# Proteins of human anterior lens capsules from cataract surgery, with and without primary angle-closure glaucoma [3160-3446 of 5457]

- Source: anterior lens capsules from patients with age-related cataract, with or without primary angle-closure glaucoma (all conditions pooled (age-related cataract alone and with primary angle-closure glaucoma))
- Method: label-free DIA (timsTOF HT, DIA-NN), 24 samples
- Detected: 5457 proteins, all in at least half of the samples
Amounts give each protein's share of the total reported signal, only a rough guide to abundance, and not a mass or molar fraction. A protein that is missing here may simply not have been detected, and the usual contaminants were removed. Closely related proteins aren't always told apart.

| Gene | Protein id | Name | Abundance (ppm) |
| --- | --- | --- | --- |
| SLC25A29 | Q8N8R3 | Mitochondrial basic amino acids transporter | 24 |
| MKRN2 | Q9H000 | E3 ubiquitin-protein ligase makorin-2 | 24 |
| ZC3HAV1 | Q7Z2W4 | Zinc finger CCCH-type antiviral protein 1 | 24 |
| HLA-E | P13747 | HLA class I histocompatibility antigen, alpha chain E | 24 |
| NUDT15 | Q9NV35 | Nucleotide triphosphate diphosphatase NUDT15 | 24 |
| COX20 | Q5RI15 | Cytochrome c oxidase assembly protein COX20, mitochondrial | 24 |
| CASKIN1 | Q8WXD9 | Caskin-1 | 24 |
| PLOD3 | O60568 | Multifunctional procollagen lysine hydroxylase and glycosyltransferase LH3 | 24 |
| SUCO | Q9UBS9 | SUN domain-containing ossification factor | 24 |
| MAN1C1 | Q9NR34 | Mannosyl-oligosaccharide 1,2-alpha-mannosidase IC | 24 |
| XRN2 | Q9H0D6 | 5'-3' exoribonuclease 2 | 24 |
| SORBS2 | O94875 | Sorbin and SH3 domain-containing protein 2 | 24 |
| POFUT2 | Q9Y2G5 | GDP-fucose protein O-fucosyltransferase 2 | 24 |
| ACSF2 | Q96CM8 | Medium-chain acyl-CoA ligase ACSF2, mitochondrial | 24 |
| PYCR3 | Q53H96 | Pyrroline-5-carboxylate reductase 3 | 24 |
| PPP6R2 | O75170 | Serine/threonine-protein phosphatase 6 regulatory subunit 2 | 24 |
| TMEM68 | Q96MH6 | DGAT1/2-independent enzyme synthesizing storage lipids | 24 |
| ALDH5A1 | P51649 | Succinate-semialdehyde dehydrogenase, mitochondrial | 24 |
| SEC16B | Q96JE7 | Protein transport protein Sec16B | 24 |
| USP48 | Q86UV5 | Ubiquitin carboxyl-terminal hydrolase 48 | 24 |
| NAV1 | Q8NEY1 | Neuron navigator 1 | 24 |
| SEC62 | Q99442 | Translocation protein SEC62 | 24 |
| TSPAN15 | O95858 | Tetraspanin-15 | 24 |
| JPT2 | Q9H910 | Jupiter microtubule associated homolog 2 | 24 |
| SMYD5 | Q6GMV2 | Protein-lysine N-trimethyltransferase SMYD5 | 24 |
| ARFIP1 | P53367 | Arfaptin-1 | 24 |
| F11R | Q9Y624 | Junctional adhesion molecule A | 24 |
| MTX3 | Q5HYI7 | Metaxin-3 | 24 |
| TACC1 | O75410 | Transforming acidic coiled-coil-containing protein 1 | 24 |
| SNTA1 | Q13424 | Alpha-1-syntrophin | 24 |
| YIPF4 | Q9BSR8 | Protein YIPF4 | 24 |
| PPP3CC | P48454 | Serine/threonine-protein phosphatase 2B catalytic subunit gamma isoform | 24 |
| CEMIP | Q8WUJ3 | Cell migration-inducing and hyaluronan-binding protein | 24 |
| ORM2 | P19652 | Alpha-1-acid glycoprotein 2 | 24 |
| TPD52 | P55327 | Tumor protein D52 | 24 |
| NME7 | Q9Y5B8 | Nucleoside diphosphate kinase homolog 7 | 24 |
| S1PR3 | Q99500 | Sphingosine 1-phosphate receptor 3 | 24 |
| TNPO2 | O14787 | Transportin-2 | 24 |
| IFI16 | Q16666 | Gamma-interferon-inducible protein 16 | 24 |
| CD55 | P08174 | Complement decay-accelerating factor | 24 |
| OARD1 | Q9Y530 | ADP-ribose glycohydrolase OARD1 | 24 |
| TPMT | P51580 | Thiopurine S-methyltransferase | 24 |
| TDRD7 | Q8NHU6 | Tudor domain-containing protein 7 | 24 |
| GLA | P06280 | Alpha-galactosidase A | 24 |
| NFIB | O00712 | Nuclear factor 1 B-type | 24 |
| CELF2 | O95319 | CUGBP Elav-like family member 2 | 24 |
| DDA1 | Q9BW61 | DET1- and DDB1-associated protein 1 | 24 |
| ISCU | Q9H1K1 | Iron-sulfur cluster assembly enzyme ISCU | 24 |
| RPIA | P49247 | Ribose-5-phosphate isomerase | 24 |
| CC2D1A | Q6P1N0 | Coiled-coil and C2 domain-containing protein 1A | 24 |
| ITGA6 | P23229 | Integrin alpha-6 | 24 |
| ASAP2 | O43150 | Arf-GAP with SH3 domain, ANK repeat and PH domain-containing protein 2 | 24 |
| DAZAP1 | Q96EP5 | DAZ-associated protein 1 | 24 |
| FIP1L1 | Q6UN15 | Pre-mRNA 3'-end-processing factor FIP1 | 24 |
| AGO3 | Q9H9G7 | Protein argonaute-3 | 24 |
| SLC29A1 | Q99808 | Equilibrative nucleoside transporter 1 | 24 |
| NELFCD | Q8IXH7 | Negative elongation factor C/D | 24 |
| TUBGCP2 | Q9BSJ2 | Gamma-tubulin complex component 2 | 24 |
| MOB2 | Q70IA6 | MOB kinase activator 2 | 24 |
| MRPL53 | Q96EL3 | Large ribosomal subunit protein mL53 | 24 |
| HOOK3 | Q86VS8 | Protein Hook homolog 3 | 24 |
| MRPS9 | P82933 | Small ribosomal subunit protein uS9m | 24 |
| HPS5 | Q9UPZ3 | BLOC-2 complex member HPS5 | 24 |
| FAM136A | Q96C01 | Protein FAM136A | 24 |
| TMEM38B | Q9NVV0 | Trimeric intracellular cation channel type B | 24 |
| HPS3 | Q969F9 | BLOC-2 complex member HPS3 | 24 |
| NUDT16L1 | Q9BRJ7 | Tudor-interacting repair regulator protein | 24 |
| PLA2G15 | Q8NCC3 | Lysosomal phospholipase A and acyltransferase | 24 |
| STAT5B | P51692 | Signal transducer and activator of transcription 5B | 23 |
| MSLN | Q13421 | Mesothelin | 23 |
| CROT | Q9UKG9 | Peroxisomal carnitine O-octanoyltransferase | 23 |
| RASA1 | P20936 | Ras GTPase-activating protein 1 | 23 |
| EXOC6B | Q9Y2D4 | Exocyst complex component 6B | 23 |
| ADPGK | Q9BRR6 | ADP-dependent glucokinase | 23 |
| CREB1 | P16220 | Cyclic AMP-responsive element-binding protein 1 | 23 |
| STAU2 | Q9NUL3 | Double-stranded RNA-binding protein Staufen homolog 2 | 23 |
| OGT | O15294 | UDP-N-acetylglucosamine--peptide N-acetylglucosaminyltransferase 110 kDa subunit | 23 |
| ABHD16A | O95870 | Phosphatidylserine lipase ABHD16A | 23 |
| LLGL2 | Q6P1M3 | LLGL scribble cell polarity complex component 2 | 23 |
| SNX4 | O95219 | Sorting nexin-4 | 23 |
| ZC3H15 | Q8WU90 | Zinc finger CCCH domain-containing protein 15 | 23 |
| KRAS | P01116 | GTPase KRas | 23 |
| DENND10 | Q8TCE6 | DENN domain-containing protein 10 | 23 |
| POMGNT2 | Q8NAT1 | Protein O-linked-mannose beta-1,4-N-acetylglucosaminyltransferase 2 | 23 |
| ABRAXAS2 | Q15018 | BRISC complex subunit Abraxas 2 | 23 |
| CHMP6 | Q96FZ7 | Charged multivesicular body protein 6 | 23 |
| FBXO3 | Q9UK99 | F-box only protein 3 | 23 |
| NASP | P49321 | Nuclear autoantigenic sperm protein | 23 |
| INPP5K | Q9BT40 | Inositol polyphosphate 5-phosphatase K | 23 |
| TNF | P01375 | Tumor necrosis factor | 23 |
| TMEM38A | Q9H6F2 | Trimeric intracellular cation channel type A | 23 |
| CDS1 | Q92903 | Phosphatidate cytidylyltransferase 1 | 23 |
| GFPT1 | Q06210 | Glutamine--fructose-6-phosphate aminotransferase [isomerizing] 1 | 23 |
| TMEM87A | Q8NBN3 | Transmembrane protein 87A | 23 |
| CLTA | P09496 | Clathrin light chain A | 23 |
| SMIM1 | B2RUZ4 | Small integral membrane protein 1 | 23 |
| MALT1 | Q9UDY8 | Mucosa-associated lymphoid tissue lymphoma translocation protein 1 | 23 |
| NXF1 | Q9UBU9 | Nuclear RNA export factor 1 | 23 |
| SF3A2 | Q15428 | Splicing factor 3A subunit 2 | 23 |
| CSNK2B | P67870 | Casein kinase II subunit beta | 23 |
| SELENOO | Q9BVL4 | Protein adenylyltransferase SelO, mitochondrial | 23 |
| MPP2 | Q14168 | MAGUK p55 subfamily member 2 | 23 |
| C17orf75 | Q9HAS0 | Protein Njmu-R1 | 23 |
| EGLN1 | Q9GZT9 | Egl nine homolog 1 | 23 |
| COG2 | Q14746 | Conserved oligomeric Golgi complex subunit 2 | 23 |
| TNS2 | Q63HR2 | Tensin-2 | 23 |
| ARHGDIB | P52566 | Rho GDP-dissociation inhibitor 2 | 23 |
| HSPBP1 | Q9NZL4 | Hsp70-binding protein 1 | 23 |
| F2R | P25116 | Proteinase-activated receptor 1 | 23 |
| MRPL10 | Q7Z7H8 | Large ribosomal subunit protein uL10m | 23 |
| DYNLRB1 | Q9NP97 | Dynein light chain roadblock-type 1 | 23 |
| WIF1 | Q9Y5W5 | Wnt inhibitory factor 1 | 23 |
| MRPL16 | Q9NX20 | Large ribosomal subunit protein uL16m | 23 |
| PF4 | P02776 | Platelet factor 4 | 23 |
| BAG2 | O95816 | BAG family molecular chaperone regulator 2 | 23 |
| TBK1 | Q9UHD2 | Serine/threonine-protein kinase TBK1 | 23 |
| AARSD1 | Q9BTE6 | Alanyl-tRNA editing protein Aarsd1 | 23 |
| NFU1 | Q9UMS0 | NFU1 iron-sulfur cluster scaffold homolog, mitochondrial | 23 |
| HMOX2 | P30519 | Heme oxygenase 2 | 23 |
| FBN1 | P35555 | Fibrillin-1 | 23 |
| TMEM65 | Q6PI78 | Transmembrane protein 65 | 23 |
| PKP1 | Q13835 | Plakophilin-1 | 23 |
| BAG5 | Q9UL15 | BAG family molecular chaperone regulator 5 | 23 |
| ST6GALNAC6 | Q969X2 | Alpha-N-acetylgalactosaminide alpha-2,6-sialyltransferase 6 | 23 |
| UBAP2L | Q14157 | Ubiquitin-associated protein 2-like | 23 |
| PLCG1 | P19174 | 1-phosphatidylinositol 4,5-bisphosphate phosphodiesterase gamma-1 | 23 |
| PARP9 | Q8IXQ6 | Protein mono-ADP-ribosyltransferase PARP9 | 23 |
| ACSS2 | Q9NR19 | Acetyl-coenzyme A synthetase, cytoplasmic | 23 |
| ALG9 | Q9H6U8 | Alpha-1,2-mannosyltransferase ALG9 | 23 |
| TRAPPC2L | Q9UL33 | Trafficking protein particle complex subunit 2-like protein | 23 |
| VAMP7 | P51809 | Vesicle-associated membrane protein 7 | 23 |
| BCL2L1 | Q07817 | Bcl-2-like protein 1 | 23 |
| SFXN4 | Q6P4A7 | Sideroflexin-4 | 23 |
| MRPL49 | Q13405 | Large ribosomal subunit protein mL49 | 23 |
| SERPINB8 | P50452 | Serpin B8 | 23 |
| ELAC2 | Q9BQ52 | Zinc phosphodiesterase ELAC protein 2 | 23 |
| RABAC1 | Q9UI14 | Prenylated Rab acceptor protein 1 | 23 |
| RDH13 | Q8NBN7 | Retinol dehydrogenase 13 | 22 |
| NT5E | P21589 | 5'-nucleotidase | 22 |
| C17orf58 | Q2M2W7 | UPF0450 protein C17orf58 | 22 |
| MAN1A1 | P33908 | Mannosyl-oligosaccharide 1,2-alpha-mannosidase IA | 22 |
| MICALL2 | Q8IY33 | MICAL-like protein 2 | 22 |
| RAB3GAP1 | Q15042 | Rab3 GTPase-activating protein catalytic subunit | 22 |
| CORO1A | P31146 | Coronin-1A | 22 |
| HBQ1 | P09105 | Hemoglobin subunit theta-1 | 22 |
| SCAMP2 | O15127 | Secretory carrier-associated membrane protein 2 | 22 |
| BNIP1 | Q12981 | Vesicle transport protein SEC20 | 22 |
| MAP1LC3A | Q9H492 | Microtubule-associated protein 1 light chain 3 alpha | 22 |
| BRK1 | Q8WUW1 | Protein BRICK1 | 22 |
| UQCC1 | Q9NVA1 | Ubiquinol-cytochrome c reductase complex assembly factor 1 | 22 |
| PLAAT3 | P53816 | Phospholipase A and acyltransferase 3 | 22 |
| THTPA | Q9BU02 | Thiamine-triphosphatase | 22 |
| ACBD3 | Q9H3P7 | Golgi resident protein GCP60 | 22 |
| PPP4R3A | Q6IN85 | Serine/threonine-protein phosphatase 4 regulatory subunit 3A | 22 |
| TBCC | Q15814 | Tubulin-specific chaperone C | 22 |
| YAP1 | P46937 | Transcriptional coactivator YAP1 | 22 |
| RALGAPB | Q86X10 | Ral GTPase-activating protein subunit beta | 22 |
| MTMR1 | Q13613 | Phosphatidylinositol-3-phosphate phosphatase MTMR1 | 22 |
| CADM4 | Q8NFZ8 | Cell adhesion molecule 4 | 22 |
| MOV10 | Q9HCE1 | Helicase MOV-10 | 22 |
| TEX264 | Q9Y6I9 | Testis-expressed protein 264 | 22 |
| RMDN2 | Q96LZ7 | Regulator of microtubule dynamics protein 2 | 22 |
| EMP3 | P54852 | Epithelial membrane protein 3 | 22 |
| ALDH1A3 | P47895 | Retinaldehyde dehydrogenase 3 | 22 |
| CTNNBL1 | Q8WYA6 | Beta-catenin-like protein 1 | 22 |
| ABHD6 | Q9BV23 | Monoacylglycerol lipase ABHD6 | 22 |
| PYCR2 | Q96C36 | Pyrroline-5-carboxylate reductase 2 | 22 |
| NEMF | O60524 | Ribosome quality control complex subunit NEMF | 22 |
| SPARC | P09486 | SPARC | 22 |
| UBFD1 | O14562 | Ubiquitin domain-containing protein UBFD1 | 22 |
| OSTC | Q9NRP0 | Oligosaccharyltransferase complex subunit OSTC | 22 |
| PROS1 | P07225 | Vitamin K-dependent protein S | 22 |
| RUFY3 | Q7L099 | Protein RUFY3 | 22 |
| NPEPL1 | Q8NDH3 | Probable aminopeptidase NPEPL1 | 22 |
| RGS6 | P49758 | Regulator of G-protein signaling 6 | 22 |
| CYP1B1 | Q16678 | Cytochrome P450 1B1 | 22 |
| WDR18 | Q9BV38 | WD repeat-containing protein 18 | 22 |
| MRPS35 | P82673 | Small ribosomal subunit protein mS35 | 22 |
| RTBDN | Q9BSG5 | Retbindin | 22 |
| COQ5 | Q5HYK3 | 2-methoxy-6-polyprenyl-1,4-benzoquinol methylase, mitochondrial | 22 |
| PDGFRA | P16234 | Platelet-derived growth factor receptor alpha | 22 |
| TARS3 | A2RTX5 | Threonine--tRNA ligase 2, cytoplasmic | 22 |
| VPS41 | P49754 | Vacuolar protein sorting-associated protein 41 homolog | 22 |
| PRPF40A | O75400 | Pre-mRNA-processing factor 40 homolog A | 22 |
| HNRNPLL | Q8WVV9 | Heterogeneous nuclear ribonucleoprotein L-like | 22 |
| DHRS3 | O75911 | Short-chain dehydrogenase/reductase 3 | 22 |
| IGKV1-17 | P01599 | Immunoglobulin kappa variable 1-17 | 22 |
| TMOD2 | Q9NZR1 | Tropomodulin-2 | 22 |
| LARP1 | Q6PKG0 | La-related protein 1 | 22 |
| RAD21 | O60216 | Double-strand-break repair protein rad21 homolog | 22 |
| VPS28 | Q9UK41 | Vacuolar protein sorting-associated protein 28 homolog | 22 |
| TIGAR | Q9NQ88 | Fructose-2,6-bisphosphatase TIGAR | 22 |
| CNRIP1 | Q96F85 | CB1 cannabinoid receptor-interacting protein 1 | 22 |
| MZT2B | Q6NZ67 | Mitotic-spindle organizing protein 2B | 22 |
| FLYWCH2 | Q96CP2 | FLYWCH family member 2 | 22 |
| STXBP6 | Q8NFX7 | Syntaxin-binding protein 6 | 22 |
| SH3GLB2 | Q9NR46 | Endophilin-B2 | 22 |
| PSMB9 | P28065 | Proteasome subunit beta type-9 | 22 |
| MRPL55 | Q7Z7F7 | Large ribosomal subunit protein mL55 | 22 |
| GRSF1 | Q12849 | G-rich sequence factor 1 | 22 |
| ENPP2 | Q13822 | Autotaxin | 22 |
| GIT2 | Q14161 | ARF GTPase-activating protein GIT2 | 22 |
| CARS1 | P49589 | Cysteine--tRNA ligase, cytoplasmic | 22 |
| CLCN3 | P51790 | H(+)/Cl(-) exchange transporter 3 | 22 |
| LAMB1 | P07942 | Laminin subunit beta-1 | 22 |
| IGKV3D-15 | A0A087WSY6 | Immunoglobulin kappa variable 3D-15 | 22 |
| DERL2 | Q9GZP9 | Derlin-2 | 22 |
| C8B | P07358 | Complement component C8 beta chain | 22 |
| ORC4 | O43929 | Origin recognition complex subunit 4 | 22 |
| RAB3GAP2 | Q9H2M9 | Rab3 GTPase-activating protein non-catalytic subunit | 22 |
| THOC2 | Q8NI27 | THO complex subunit 2 | 22 |
| NGLY1 | Q96IV0 | Peptide-N(4)-(N-acetyl-beta-glucosaminyl)asparagine amidase | 22 |
| CC2D1B | Q5T0F9 | Coiled-coil and C2 domain-containing protein 1B | 22 |
| PLXDC2 | Q6UX71 | Plexin domain-containing protein 2 | 22 |
| HTRA2 | O43464 | Serine protease HTRA2, mitochondrial | 22 |
| SLC12A5 | Q9H2X9 | Solute carrier family 12 member 5 | 22 |
| EHD2 | Q9NZN4 | EH domain-containing protein 2 | 22 |
| PDK3 | Q15120 | [Pyruvate dehydrogenase (acetyl-transferring)] kinase isozyme 3, mitochondrial | 22 |
| LIG3 | P49916 | DNA ligase 3 | 22 |
| OSBP2 | Q969R2 | Oxysterol-binding protein 2 | 21 |
| METAP1 | P53582 | Methionine aminopeptidase 1 | 21 |
| PCIF1 | Q9H4Z3 | mRNA (2'-O-methyladenosine-N(6)-)-methyltransferase | 21 |
| RP2 | O75695 | Protein XRP2 | 21 |
| FUCA1 | P04066 | Tissue alpha-L-fucosidase | 21 |
| MRPS24 | Q96EL2 | Small ribosomal subunit protein uS3m | 21 |
| ASCC3 | Q8N3C0 | Activating signal cointegrator 1 complex subunit 3 | 21 |
| TBC1D13 | Q9NVG8 | TBC1 domain family member 13 | 21 |
| TWF2 | Q6IBS0 | Twinfilin-2 | 21 |
| SUOX | P51687 | Sulfite oxidase, mitochondrial | 21 |
| PPID | Q08752 | Peptidyl-prolyl cis-trans isomerase D | 21 |
| WRNIP1 | Q96S55 | ATPase WRNIP1 | 21 |
| ABI2 | Q9NYB9 | Abl interactor 2 | 21 |
| KDELR2 | P33947 | ER lumen protein-retaining receptor 2 | 21 |
| ERLEC1 | Q96DZ1 | Endoplasmic reticulum lectin 1 | 21 |
| GGPS1 | O95749 | Geranylgeranyl pyrophosphate synthase | 21 |
| NCOA7 | Q8NI08 | Nuclear receptor coactivator 7 | 21 |
| CDKN2AIP | Q9NXV6 | CDKN2A-interacting protein | 21 |
| DDX42 | Q86XP3 | ATP-dependent RNA helicase DDX42 | 21 |
| SDF2L1 | Q9HCN8 | Stromal cell-derived factor 2-like protein 1 | 21 |
| STK33 | Q9BYT3 | Serine/threonine-protein kinase 33 | 21 |
| REXO2 | Q9Y3B8 | Oligoribonuclease, mitochondrial | 21 |
| TMCC3 | Q9ULS5 | Transmembrane and coiled-coil domain protein 3 | 21 |
| SIRT5 | Q9NXA8 | NAD-dependent protein deacylase sirtuin-5, mitochondrial | 21 |
| MDP1 | Q86V88 | Magnesium-dependent phosphatase 1 | 21 |
| FOCAD | Q5VW36 | Focadhesin | 21 |
| HIKESHI | Q53FT3 | Protein Hikeshi | 21 |
| THOP1 | P52888 | Thimet oligopeptidase | 21 |
| GFRA1 | P56159 | GDNF family receptor alpha-1 | 21 |
| WASL | O00401 | Actin nucleation-promoting factor WASL | 21 |
| PLRG1 | O43660 | Pleiotropic regulator 1 | 21 |
| EXOSC1 | Q9Y3B2 | Exosome complex component CSL4 | 21 |
| BCLAF1 | Q9NYF8 | Bcl-2-associated transcription factor 1 | 21 |
| RNPS1 | Q15287 | RNA-binding protein with serine-rich domain 1 | 21 |
| SARS2 | Q9NP81 | Serine--tRNA ligase, mitochondrial | 21 |
| UBE3C | Q15386 | Ubiquitin-protein ligase E3C | 21 |
| SYK | P43405 | Tyrosine-protein kinase SYK | 21 |
| RAB2B | Q8WUD1 | Ras-related protein Rab-2B | 21 |
| SPG7 | Q9UQ90 | Mitochondrial inner membrane m-AAA protease component paraplegin | 21 |
| UNC93B1 | Q9H1C4 | Protein unc-93 homolog B1 | 21 |
| H6PD | O95479 | GDH/6PGL endoplasmic bifunctional protein | 21 |
| FEN1 | P39748 | Flap endonuclease 1 | 21 |
| PLBD2 | Q8NHP8 | Putative phospholipase B-like 2 | 21 |
| STRN3 | Q13033 | Striatin-3 | 21 |
| RAB17 | Q9H0T7 | Ras-related protein Rab-17 | 21 |
| PELP1 | Q8IZL8 | Proline-, glutamic acid- and leucine-rich protein 1 | 21 |
| EXOSC9 | Q06265 | Exosome complex component RRP45 | 21 |
| DBI | P07108 | Acyl-CoA-binding protein | 21 |
| QPCT | Q16769 | Glutaminyl-peptide cyclotransferase | 21 |
| PGM5 | Q15124 | Phosphoglucomutase-like protein 5 | 21 |
| GJA4 | P35212 | Gap junction alpha-4 protein | 21 |
| FERMT3 | Q86UX7 | Fermitin family homolog 3 | 21 |
| TRAPPC4 | Q9Y296 | Trafficking protein particle complex subunit 4 | 21 |
| MIX23 | Q4VC31 | Protein MIX23 | 21 |
| COX16 | Q9P0S2 | Cytochrome c oxidase assembly protein COX16 homolog, mitochondrial | 21 |
| HPCAL1 | P37235 | Hippocalcin-like protein 1 | 21 |
| RBM12 | Q9NTZ6 | RNA-binding protein 12 | 21 |
| HLA-C | P10321 | HLA class I histocompatibility antigen, C alpha chain | 21 |
| PDE6D | O43924 | Retinal rod rhodopsin-sensitive cGMP 3',5'-cyclic phosphodiesterase subunit delta | 21 |
| SPATA20 | Q8TB22 | Spermatogenesis-associated protein 20 | 21 |
| RAB29 | O14966 | Ras-related protein Rab-7L1 | 21 |
| MPDZ | O75970 | Multiple PDZ domain protein | 21 |
| MXRA8 | Q9BRK3 | Matrix remodeling-associated protein 8 | 21 |
| DDX39A | O00148 | ATP-dependent RNA helicase DDX39A | 21 |
| MYH6 | P13533 | Myosin-6 | 21 |
| TRIM2 | Q9C040 | Tripartite motif-containing protein 2 | 21 |
| ARHGAP35 | Q9NRY4 | Rho GTPase-activating protein 35 | 21 |
| PIP4P2 | Q8N4L2 | Type 2 phosphatidylinositol 4,5-bisphosphate 4-phosphatase | 21 |